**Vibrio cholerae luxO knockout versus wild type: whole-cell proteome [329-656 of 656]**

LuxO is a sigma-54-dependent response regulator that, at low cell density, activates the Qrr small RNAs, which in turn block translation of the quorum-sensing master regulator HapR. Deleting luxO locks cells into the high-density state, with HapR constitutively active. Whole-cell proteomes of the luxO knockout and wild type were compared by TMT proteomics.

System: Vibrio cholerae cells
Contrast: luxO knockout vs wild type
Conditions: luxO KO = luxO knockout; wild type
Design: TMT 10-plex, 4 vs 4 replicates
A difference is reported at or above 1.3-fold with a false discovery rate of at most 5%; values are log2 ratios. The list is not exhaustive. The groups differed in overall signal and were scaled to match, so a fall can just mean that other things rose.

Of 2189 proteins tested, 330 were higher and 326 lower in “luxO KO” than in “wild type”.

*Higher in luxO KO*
Response regulator VieA (VC_1652)	+0.7, 4/4 agree
Chemotactic transducer-related protein (VC_A0895)	+0.7, 4/4 agree
Glutaredoxin-related protein (VC_A1011)	+0.7, 4/4 agree
Flagellar protein FliL (VC_0097)	+0.7, 4/4 agree
Transporter, AcrB/D/F family (VC_A0638)	+0.7, 4/4 agree
VOC domain-containing protein (VC_A0415)	+0.7, 2/2 agree
Acylphosphatase (acyP)	+0.7, 4/4 agree
Amino acid ABC transporter, periplasmic amino acid-binding protein (VC_1863)	+0.7, 4/4 agree
Peptide methionine sulfoxide reductase MsrA/MsrB (msrAB)	+0.7, 4/4 agree
Probable maleylacetoacetate isomerase (maiA)	+0.7, 4/4 agree
Iron(III) ABC transporter, permease protein (VC_A0686)	+0.7, 2/2 agree
Chemotaxis protein CheY (VC_A1096)	+0.7, 4/4 agree
DSBA domain-containing protein (VC_A0901)	+0.7, 4/4 agree
Sulfate adenylyltransferase subunit 2 (cysD)	+0.7, 4/4 agree
Outer membrane protein W (ompW)	+0.7, 4/4 agree
Periplasmic linker protein, putative (VC_1674)	+0.7, 4/4 agree
Uncharacterized protein (VC_1158)	+0.7, 4/4 agree
Outer membrane protein, putative (VC_A1008)	+0.7, 4/4 agree
Glycine cleavage system transcriptional repressor (VC_1249)	+0.7, 4/4 agree
Sensory box/GGDEF family protein (VC_0072)	+0.7, 4/4 agree
Sulfate adenylyltransferase subunit 1 (cysN)	+0.7, 4/4 agree
Methyl-accepting chemotaxis protein (VC_1535)	+0.6, 2/2 agree
Uncharacterized protein (VC_A0729)	+0.6, 4/4 agree
Methyl-accepting chemotaxis protein (VC_A0658)	+0.6, 4/4 agree
Flagellin E (flaE)	+0.6, 4/4 agree
Quinone oxidoreductase (VC_0552)	+0.6, 4/4 agree
Glucose-1-phosphate adenylyltransferase 1 (glgC1)	+0.6, 4/4 agree
Hemolysin (hlyA)	+0.6, 4/4 agree
Peptidoglycan DD-endopeptidase ShyB (shyB)	+0.6, 4/4 agree
tRNA-dihydrouridine synthase B (dusB)	+0.6, 2/2 agree
Oxidoreductase, short-chain dehydrogenase/reductase family (VC_0979)	+0.6, 4/4 agree
GGDEF family protein (VC_A0848)	+0.6, 4/4 agree
Autoinducer 2 sensor kinase/phosphatase LuxQ (luxQ)	+0.6, 4/4 agree
ATP-dependent helicase, DinG family (VC_1990)	+0.6, 2/2 agree
DUF3081 domain-containing protein (VC_A1024)	+0.6, 4/4 agree
SecA-related protein (VC_A0628)	+0.6, 4/4 agree
Large-conductance mechanosensitive channel (mscL)	+0.6, 4/4 agree
Hemerythrin domain-containing protein (VC_2358)	+0.6, 4/4 agree
Chemotaxis protein CheV (VC_2006)	+0.6, 4/4 agree
HTH cro/C1-type domain-containing protein (VC_A0958)	+0.6, 4/4 agree
Polysaccharide export-related protein (VC_0936)	+0.6, 4/4 agree
Response regulator (VC_1081)	+0.6, 4/4 agree
FMN_red domain-containing protein (VC_2111)	+0.6, 4/4 agree
Sigma-54 dependent transcriptional regulator (VC_0665)	+0.6, 4/4 agree
Methyl-accepting chemotaxis protein HlyB (hlyB)	+0.6, 4/4 agree
3'3'-cGAMP-specific phosphodiesterase 2 (VC_A0210)	+0.6, 4/4 agree
GGDEF family protein (VC_2454)	+0.6, 2/2 agree
Hemolysin (VC_A0594)	+0.6, 4/4 agree
Histidine kinase (VC_1085)	+0.6, 4/4 agree
Purine-binding chemotaxis protein CheW (VC_2059)	+0.6, 4/4 agree
Uncharacterized protein (VC_A0154)	+0.6, 2/2 agree
NADH oxidase, putative (VC_A0644)	+0.6, 4/4 agree
PINc domain-containing protein (VC_2507)	+0.6, 4/4 agree
DUF3024 domain-containing protein (VC_A0806)	+0.6, 4/4 agree
GGDEF domain-containing protein (VC_1067)	+0.6, 4/4 agree
GGDEF family protein (VC_2285)	+0.6, 4/4 agree
DPS family protein (VC_0139)	+0.6, 4/4 agree
Histidine kinase (VC_1084)	+0.6, 4/4 agree
Flagellin B (flaB)	+0.6, 4/4 agree
Transporter, AcrB/D/F family (VC_1673)	+0.6, 4/4 agree
Protein-tyrosine-phosphatase (VC_1041)	+0.6, 4/4 agree
Histidine kinase (VC_1851)	+0.6, 4/4 agree
Major outer membrane lipoprotein Lpp (lpp)	+0.6, 4/4 agree
Glyoxalase (VC_A0619)	+0.6, 4/4 agree
4-hydroxyphenylpyruvate dioxygenase (VC_1344)	+0.6, 4/4 agree
Glycogen operon protein GlgX (VC_A1029)	+0.6, 4/4 agree
Chemotaxis protein CheV (VC_2202)	+0.5, 4/4 agree
Lipoprotein (VC_1895)	+0.5, 4/4 agree
Exopolyphosphatase-related protein (VC_A0593)	+0.5, 4/4 agree
Pre-pro-metalloprotease PrtV (prtV)	+0.5, 4/4 agree
Uncharacterized protein (VC_A0781)	+0.5, 4/4 agree
DnaJ-related protein (VC_A0788)	+0.5, 4/4 agree
Protein F-related protein (VC_A0659)	+0.5, 4/4 agree
SIR2_2 domain-containing protein (VC_A0730)	+0.5, 2/2 agree
Methyl-accepting chemotaxis protein (VC_1298)	+0.5, 4/4 agree
Branched-chain-amino-acid aminotransferase (ilvE)	+0.5, 4/4 agree
Acetyl-CoA synthase (VC_A0829)	+0.5, 4/4 agree
1,4-alpha-glucan branching enzyme GlgB (glgB)	+0.5, 4/4 agree
Putative dioxygenase VC_1345 (VC_1345)	+0.5, 4/4 agree
Probable cyclic di-GMP phosphodiesterase VC_1348 (VC_1348)	+0.5, 4/4 agree
Homoserine O-succinyltransferase (metAS)	+0.5, 4/4 agree
Uncharacterized protein (VC_A0483)	+0.5, 4/4 agree
cGAMP-activated phospholipase (capV)	+0.5, 4/4 agree
Chemotaxis protein CheV (VC_1602)	+0.5, 4/4 agree
AAA_15 domain-containing protein (VC_A0728)	+0.5, 4/4 agree
Ketol-acid reductoisomerase (NADP(+)) (ilvC)	+0.5, 4/4 agree
CinA-like protein (VC_1252)	+0.5, 4/4 agree
UPF0229 protein VC_1873 (VC_1873)	+0.5, 4/4 agree
Dihydroxy-acid dehydratase (ilvD)	+0.5, 4/4 agree
Glutamate 5-kinase (proB)	+0.5, 4/4 agree
Protease HtpX (htpX)	+0.5, 4/4 agree
CAI-1 autoinducer sensor kinase/phosphatase CqsS (cqsS)	+0.5, 4/4 agree
Response regulator (VC_1086)	+0.5, 4/4 agree
RbmA-like FnIII domain-containing protein (VC_0928)	+0.5, 4/4 agree
L-serine dehydratase (VC_A0666)	+0.5, 4/4 agree
Homoserine kinase (thrB)	+0.5, 4/4 agree
Glyoxalase (VC_A0610)	+0.5, 4/4 agree
Carbonic anhydrase, family 3 (VC_0058)	+0.5, 4/4 agree
PAS domain-containing protein (VC_A0190)	+0.5, 4/4 agree
Microcin immunity protein MccF (VC_A0439)	+0.5, 4/4 agree
Autoinducer 2-binding periplasmic protein LuxP (luxP)	+0.5, 4/4 agree
5-methyltetrahydropteroyltriglutamate--homocysteine methyltransferase (metE)	+0.5, 4/4 agree
Uncharacterized protein (VC_0491)	+0.5, 4/4 agree
D-isomer specific 2-hydroxyacid dehydrogenase family protein (VC_0267)	+0.5, 4/4 agree
Phosphate regulon sensor protein PhoR (VC_0720)	+0.5, 4/4 agree
CapK protein, putative (VC_0924)	+0.5, 4/4 agree
Response regulator (VC_1157)	+0.5, 4/4 agree
Aminotransferase, class V (VC_0392)	+0.5, 4/4 agree
IcmF-related protein (VC_A0120)	+0.5, 4/4 agree
Integration host factor subunit alpha (ihfA)	+0.5, 4/4 agree
Methyl-accepting chemotaxis protein (VC_A1056)	+0.5, 4/4 agree
Leucine-rich repeat protein (VC_A0920)	+0.5, 4/4 agree
NifS-related protein (VC_1184)	+0.5, 4/4 agree
Lipoprotein (VC_A1016)	+0.5, 4/4 agree
Uncharacterized isomerase VC_A0395 (VC_A0395)	+0.5, 4/4 agree
DNA-binding response regulator (VC_A1105)	+0.5, 2/2 agree
Transcriptional regulator, LysR family (VC_A1055)	+0.5, 4/4 agree
GGDEF family protein (VC_A0074)	+0.5, 4/4 agree
Chemotaxis protein methyltransferase 1 (cheR1)	+0.5, 4/4 agree
HNH domain-containing protein (VC_A0309)	+0.5, 4/4 agree
PTS system fructose-specific EIIB'BC component (fruA)	+0.5, 4/4 agree
Histidine kinase (VC_1156)	+0.4, 4/4 agree
Acetolactate synthase (VC_0031)	+0.4, 4/4 agree
Heat shock protein HslJ (VC_1663)	+0.4, 4/4 agree
ABC transporter, periplasmic substrate-binding protein, putative (VC_1664)	+0.4, 4/4 agree
UspA domain-containing protein (VC_1433)	+0.4, 4/4 agree
Transcriptional regulator, LysR family (VC_A0830)	+0.4, 4/4 agree
MSHA biogenesis protein MshO (VC_0412)	+0.4, 4/4 agree
Methyl-accepting chemotaxis protein (VC_0282)	+0.4, 4/4 agree
Phosphorelay protein LuxU (VC_1653)	+0.4, 4/4 agree
5-carboxymethyl-2-hydroxymuconate delta isomerase, putative (VC_2669)	+0.4, 4/4 agree
Spindolin-related protein (VC_A0140)	+0.4, 4/4 agree
Cytochrome-c oxidase (VC_1442)	+0.4, 4/4 agree
VacJ lipoprotein (VC_2048)	+0.4, 4/4 agree
Transcriptional regulator, LuxR family (VC_2702)	+0.4, 4/4 agree
Type II secretion system protein F (epsF)	+0.4, 4/4 agree
Peptide ABC transporter, ATP-binding protein (VC_1684)	+0.4, 4/4 agree
Response regulator (VC_1087)	+0.4, 4/4 agree
UPF0319 protein VC_1853 (VC_1853)	+0.4, 4/4 agree
Uncharacterized protein (VC_0353)	+0.4, 4/4 agree
Thiosulfate sulfurtransferase SseA, putative (VC_A0620)	+0.4, 4/4 agree
Plasmid-related protein (VC_0490)	+0.4, 4/4 agree
Capsular polysaccharide synthesis enzyme CpsB (VC_0935)	+0.4, 4/4 agree
Oxidoreductase, short-chain dehydrogenase/reductase family (VC_1059)	+0.4, 4/4 agree
Histidine utilization repressor (VC_1206)	+0.4, 4/4 agree
Nucleotide pyrophosphatase (VC_A0510)	+0.4, 4/4 agree
Iron-containing alcohol dehydrogenase (VC_A0702)	+0.4, 4/4 agree
HlyD_D23 domain-containing protein (VC_1607)	+0.4, 4/4 agree
Autoinducer 2-binding periplasmic protein LuxP (VC_1325)	+0.4, 4/4 agree
Bifunctional NAD(P)H-hydrate repair enzyme Nnr (nnr)	+0.4, 4/4 agree
AAA_PrkA domain-containing protein (VC_1872)	+0.4, 4/4 agree
3-isopropylmalate dehydrogenase (leuB)	+0.4, 4/4 agree
Regulator of sigma D (VC_0330)	+0.4, 4/4 agree
N-acetyltransferase domain-containing protein (VC_2740)	+0.4, 4/4 agree
GGDEF family protein (VC_2750)	+0.4, 4/4 agree
Fatty acid cis/trans isomerase (VC_A0552)	+0.4, 4/4 agree
Hemolysin-related protein (VC_1888)	+0.4, 4/4 agree
Polyphosphate kinase (ppk)	+0.4, 4/4 agree
ABC transporter, periplasmic substrate-binding protein (VC_A1098)	+0.4, 4/4 agree
Accessory colonization factor AcfA (VC_0844)	+0.4, 4/4 agree
Sigma-54 modulation protein, putative (VC_2530)	+0.4, 4/4 agree
Usp domain-containing protein (VC_A0159)	+0.4, 4/4 agree
Deoxyguanosinetriphosphate triphosphohydrolase-like protein 1 (VC_1979)	+0.4, 4/4 agree
APH domain-containing protein (VC_1893)	+0.4, 4/4 agree
Tryptophan synthase alpha chain (trpA)	+0.4, 4/4 agree
YbhG-like alpha-helical hairpin domain-containing protein (VC_1659)	+0.4, 4/4 agree

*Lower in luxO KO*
tRNA-specific 2-thiouridylase MnmA (mnmA)	-0.5, 4/4 agree
Oxygen-insensitive NAD(P)H nitroreductase (VC_A0637)	-0.5, 4/4 agree
Chromosome partition protein MukB (mukB)	-0.5, 4/4 agree
Uncharacterized protein (VC_A0582)	-0.5, 4/4 agree
Elongation factor P (efp)	-0.5, 4/4 agree
3-oxoacyl-[acyl-carrier-protein] reductase FabG (fabG)	-0.5, 4/4 agree
Acetate kinase 2 (ackA2)	-0.5, 4/4 agree
Peptide deformylase 2 (def2)	-0.5, 4/4 agree
BolA/YrbA family protein (VC_2515)	-0.5, 4/4 agree
Phosphoglycolate phosphatase (gph)	-0.5, 4/4 agree
Large ribosomal subunit protein bL17 (rplQ)	-0.5, 4/4 agree
tRNA-2-methylthio-N(6)-dimethylallyladenosine synthase (miaB)	-0.5, 4/4 agree
3-oxoacyl-[acyl-carrier-protein] synthase 2 (fabF)	-0.5, 4/4 agree
Preprotein translocase SecA subunit-related protein (VC_1106)	-0.5, 2/2 agree
Elongation factor P-like protein (VC_1209)	-0.5, 4/4 agree
Phospho-2-dehydro-3-deoxyheptonate aldolase (VC_0695)	-0.5, 4/4 agree
ABC transporter, ATP-binding protein (VC_1520)	-0.5, 4/4 agree
FAA_hydrolase domain-containing protein (VC_A1004)	-0.5, 4/4 agree
Uncharacterized protein (VC_2605)	-0.5, 2/2 agree
Small ribosomal subunit protein bS6 (rpsF)	-0.5, 4/4 agree
Cysteine synthase/cystathionine beta-synthase family protein (VC_1061)	-0.5, 4/4 agree
Amidophosphoribosyltransferase (purF)	-0.5, 4/4 agree
Nus factor SuhB (VC_0745)	-0.5, 4/4 agree
Ribosomal RNA small subunit methyltransferase G (rsmG)	-0.5, 4/4 agree
CTP synthase (pyrG)	-0.5, 4/4 agree
Carbamoyl phosphate synthase large chain (carB)	-0.5, 4/4 agree
Methyl-accepting chemotaxis protein (VC_0449)	-0.5, 4/4 agree
PTS system, trehalose-specific IIBC component (VC_0910)	-0.5, 4/4 agree
Regulator of ribonuclease activity B (rraB)	-0.5, 2/2 agree
Phosphopentomutase (deoB)	-0.5, 4/4 agree
Trigger factor (tig)	-0.5, 4/4 agree
HotDog ACOT-type domain-containing protein (VC_1701)	-0.5, 2/2 agree
Cysteine desulfurase IscS (iscS)	-0.5, 4/4 agree
Phospho-2-dehydro-3-deoxyheptonate aldolase (VC_1507)	-0.5, 4/4 agree
Queuine tRNA-ribosyltransferase (tgt)	-0.5, 4/4 agree
Formate acetyltransferase (VC_1866)	-0.5, 4/4 agree
Serine hydroxymethyltransferase 2 (glyA2)	-0.5, 4/4 agree
Amino acid ABC transporter, ATP-binding protein (VC_0008)	-0.5, 4/4 agree
Universal stress protein B homolog (uspB)	-0.5, 4/4 agree
GMP reductase (guaC)	-0.5, 4/4 agree
ATP-binding protein Uup (uup)	-0.5, 4/4 agree
ATP-dependent RNA helicase, DEAD box family (VC_A0768)	-0.5, 4/4 agree
YheO-like PAS domain protein (VC_0355)	-0.5, 4/4 agree
Na+/H+ antiporter, putative (VC_0389)	-0.5, 2/2 agree
ATP-dependent RNA helicase SrmB (srmB)	-0.5, 4/4 agree
Elongation factor Ts (tsf)	-0.5, 4/4 agree
Small ribosomal subunit protein uS19 (rpsS)	-0.5, 4/4 agree
1-deoxy-D-xylulose 5-phosphate reductoisomerase (dxr)	-0.5, 4/4 agree
Putative quercetin 2,3-dioxygenase VC_A0969 (VC_A0969)	-0.5, 4/4 agree
Pyruvate kinase (VC_0485)	-0.5, 4/4 agree
rRNA methylase, putative (VC_A0627)	-0.5, 4/4 agree
Heat shock protein 15 (VC_2735)	-0.5, 4/4 agree
Acetyl-coenzyme A carboxylase carboxyl transferase subunit beta (accD)	-0.5, 4/4 agree
Na(+)-translocating NADH-quinone reductase subunit F (nqrF)	-0.5, 4/4 agree
Ribokinase (rbsK)	-0.5, 4/4 agree
Large ribosomal subunit protein uL29 (rpmC)	-0.5, 4/4 agree
Methionine aminopeptidase (map)	-0.5, 4/4 agree
Hemolysin secretion ATP-binding protein, putative (VC_0199)	-0.5, 4/4 agree
Methyl-accepting chemotaxis protein (VC_A0974)	-0.5, 4/4 agree
Pyruvate dehydrogenase E1 component (VC_2414)	-0.5, 4/4 agree
Flavodoxin (VC_2099)	-0.5, 4/4 agree
Acetyl-coenzyme A carboxylase carboxyl transferase subunit alpha (accA)	-0.5, 4/4 agree
Formate-dependent phosphoribosylglycinamide formyltransferase (purT)	-0.5, 4/4 agree
FAD-dependent protein C-terminal domain-containing protein (VC_0806)	-0.5, 4/4 agree
tRNA-cytidine(32) 2-sulfurtransferase (ttcA)	-0.5, 4/4 agree
N-ethylmaleimide reductase (VC_A0993)	-0.5, 4/4 agree
Iron(III) ABC transporter, ATP-binding protein (VC_A0230)	-0.5, 4/4 agree
Glycerol-3-phosphate dehydrogenase (VC_A0747)	-0.5, 4/4 agree
Intracellular heme transport protein HutX (hutX)	-0.5, 4/4 agree
5'-nucleotidase (VC_A0608)	-0.5, 4/4 agree
Biosynthetic arginine decarboxylase (speA)	-0.5, 4/4 agree
Elongation factor Tu-B (tufB)	-0.5, 4/4 agree
Sec-independent protein translocase protein TatA (tatA)	-0.5, 4/4 agree
GGDEF family protein (VC_2697)	-0.5, 4/4 agree
Large ribosomal subunit protein uL30 (rpmD)	-0.5, 4/4 agree
Response regulator (VC_1050)	-0.5, 4/4 agree
Protein translocase subunit SecY (secY)	-0.5, 4/4 agree
Sodium/alanine symporter (VC_2356)	-0.5, 4/4 agree
Phosphoribosylaminoimidazole-succinocarboxamide synthase (purC)	-0.5, 4/4 agree
Lysine--tRNA ligase (lysS)	-0.5, 4/4 agree
tRNA-(MS[2]IO[6]A)-hydroxylase (VC_1910)	-0.4, 4/4 agree
Chaperonin GroEL 2 (groEL2)	-0.4, 4/4 agree
Chaperone protein HtpG (htpG)	-0.4, 4/4 agree
Alpha-1,6-galactosidase, putative (VC_1690)	-0.4, 4/4 agree
Translation initiation inhibitor (VC_2512)	-0.4, 4/4 agree
tRNA-dihydrouridine(20/20a) synthase (dusA)	-0.4, 4/4 agree
Elongation factor 4 (lepA)	-0.4, 4/4 agree
Carbamoyl phosphate synthase small chain (carA)	-0.4, 4/4 agree
Isoleucine--tRNA ligase (ileS)	-0.4, 4/4 agree
Protein Syd (syd)	-0.4, 2/2 agree
GGDEF family protein (VC_A0960)	-0.4, 4/4 agree
Formate--tetrahydrofolate ligase (fhs)	-0.4, 4/4 agree
S-adenosylmethionine:tRNA ribosyltransferase-isomerase (queA)	-0.4, 4/4 agree
DUF3283 family protein (VC_A0005)	-0.4, 4/4 agree
YfcL protein (VC_2112)	-0.4, 4/4 agree
Aspartokinase (VC_0547)	-0.4, 4/4 agree
Ribosomal large subunit pseudouridine synthase D (rluD)	-0.4, 4/4 agree
Nucleotide-binding protein VC_1508 (VC_1508)	-0.4, 4/4 agree
Glutamate--tRNA ligase (gltX)	-0.4, 4/4 agree
FAD:protein FMN transferase (VC_2289)	-0.4, 4/4 agree
Peptidyl-prolyl cis-trans isomerase (VC_A0661)	-0.4, 4/4 agree
Na+/H+ antiporter (VC_2037)	-0.4, 4/4 agree
Ribosomal RNA small subunit methyltransferase D (VC_0146)	-0.4, 4/4 agree
Transporting ATPase (VC_2113)	-0.4, 4/4 agree
PlsC domain-containing protein (VC_A0921)	-0.4, 4/4 agree
2Fe-2S ferredoxin (VC_0753)	-0.4, 4/4 agree
Threonine--tRNA ligase (thrS)	-0.4, 4/4 agree
Ribosome-binding ATPase YchF (ychF)	-0.4, 4/4 agree
tRNA-modifying protein YgfZ (VC_2472)	-0.4, 4/4 agree
Inosine-guanosine kinase (VC_A0801)	-0.4, 4/4 agree
Multidrug resistance protein, putative (VC_0914)	-0.4, 4/4 agree
Enoyl-[acyl-carrier-protein] reductase [NADH] 1 (fabV)	-0.4, 4/4 agree
AMP nucleosidase (VC_0899)	-0.4, 4/4 agree
Small ribosomal subunit protein uS7 (rpsG)	-0.4, 4/4 agree
Proline--tRNA ligase (proS)	-0.4, 4/4 agree
Hexulose-6-phosphate isomerase SgbU, putative (VC_A0241)	-0.4, 4/4 agree
FAD assembly factor SdhE (sdhE)	-0.4, 4/4 agree
Transcriptional regulator, LuxR family (VC_A0952)	-0.4, 4/4 agree
Penicillin-binding protein 1B (mrcB)	-0.4, 4/4 agree
Transcriptional regulator, LysR family (VC_2485)	-0.4, 4/4 agree
Protein GrpE (grpE)	-0.4, 4/4 agree
Aminopeptidase N (VC_1494)	-0.4, 4/4 agree
Peptidyl-prolyl cis-trans isomerase (VC_1849)	-0.4, 4/4 agree
Chaperone protein DnaK (dnaK)	-0.4, 4/4 agree
Small ribosomal subunit protein bS16 (rpsP)	-0.4, 4/4 agree
Methyl-accepting chemotaxis protein (VC_1898)	-0.4, 4/4 agree
Cyclic pyranopterin monophosphate synthase (moaC)	-0.4, 4/4 agree
VWFA domain-containing protein (VC_A0171)	-0.4, 4/4 agree
Bifunctional protein FolD (folD)	-0.4, 4/4 agree
HTH cro/C1-type domain-containing protein (VC_A0271)	-0.4, 4/4 agree
Phosphoribosylglycinamide formyltransferase (purN)	-0.4, 4/4 agree
Dual-action ribosomal maturation protein DarP (darP)	-0.4, 4/4 agree
Peptide ABC transporter, ATP-binding protein (VC_0170)	-0.4, 4/4 agree
Uncharacterized protein (VC_2499)	-0.4, 4/4 agree
RNA chaperone ProQ (proQ)	-0.4, 4/4 agree
Ion-translocating oxidoreductase complex subunit G (rnfG)	-0.4, 4/4 agree
Uncharacterized protein (VC_0493)	-0.4, 4/4 agree
Phosphatase, putative (VC_1070)	-0.4, 4/4 agree
Biotin carboxyl carrier protein of acetyl-CoA carboxylase (VC_0296)	-0.4, 4/4 agree
Leucine--tRNA ligase (leuS)	-0.4, 4/4 agree
ADP-ribose pyrophosphatase (VC_2435)	-0.4, 4/4 agree
Methyl-accepting chemotaxis protein (VC_0216)	-0.4, 4/4 agree
Aspartate--tRNA ligase (aspS)	-0.4, 4/4 agree
L,D-TPase catalytic domain-containing protein (VC_1268)	-0.4, 4/4 agree
Ribosomal RNA large subunit methyltransferase K/L (rlmL)	-0.4, 4/4 agree
Single-stranded DNA-binding protein (ssb)	-0.4, 4/4 agree
N-acetyltransferase domain-containing protein (VC_1217)	-0.4, 4/4 agree
Signal recognition particle protein (ffh)	-0.4, 4/4 agree
Arginine--tRNA ligase (argS)	-0.4, 4/4 agree
DNA-binding protein H-NS-like N-terminal domain-containing protein (VC_0070)	-0.4, 4/4 agree
Ribosomal large subunit pseudouridine synthase B (rluB)	-0.4, 4/4 agree
Dual-specificity RNA methyltransferase RlmN (rlmN)	-0.4, 4/4 agree
Iron(III) ABC transporter, periplasmic iron-compound-binding protein (VC_0608)	-0.4, 4/4 agree
Uncharacterized protein (VC_2497)	-0.4, 4/4 agree
Large ribosomal subunit protein uL24 (rplX)	-0.4, 4/4 agree
Der GTPase-activating protein YihI (yihI)	-0.4, 4/4 agree
Anaerobic glycerol-3-phosphate dehydrogenase subunit B (glpB)	-0.4, 4/4 agree
Phosphatidylserine decarboxylase proenzyme (psd)	-0.4, 4/4 agree
Spermidine/putrescine import ATP-binding protein PotA (potA)	-0.4, 4/4 agree
Inorganic pyrophosphatase (ppa)	-0.4, 4/4 agree
Capsular polysaccharide biosynthesis protein (VC_0232)	-0.4, 4/4 agree
Serine-type D-Ala-D-Ala carboxypeptidase (VC_0947)	-0.4, 4/4 agree